**LOC100788197 (CRAL-TRIO domain-containing protein), Glycine max**

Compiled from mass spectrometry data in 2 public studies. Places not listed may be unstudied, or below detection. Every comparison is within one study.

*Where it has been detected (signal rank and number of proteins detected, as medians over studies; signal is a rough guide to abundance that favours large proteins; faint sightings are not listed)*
- root [rank 1500 of 5500 (1 study)]
- radicle [rank 1800 of 3100 (1 study)]

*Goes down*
- roots including hypocotyl of 4-day-old soybean seedlings, cultivar Enrei | flooding (2 days) vs non-flooded, in wild type | 1.6x (n=3)
- roots including hypocotyl of 4-day-old soybean seedlings, flooding-tolerant mutant line | flooding (2 days) vs non-flooded, in mutant line | 2x (n=3)